**NADH dehydrogenase [ubiquinone] 1 alpha subcomplex subunit 12 (NDUFA12) in Chlorocebus sabaeus**

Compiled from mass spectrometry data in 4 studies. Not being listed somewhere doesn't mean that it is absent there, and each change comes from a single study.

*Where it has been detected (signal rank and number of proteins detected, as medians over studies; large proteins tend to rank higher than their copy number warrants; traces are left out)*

- COS-7 cells	rank 1900 of 7900 (1 study)
- Vero E6 cells (Chlorocebus sabaeus with Severe acute respiratory syndrome coronavirus 2)	rank 1700 of 4400 (3 studies, 1300 to 1900)
- Vero E6 cells	rank 2000 of 6100 (1 study)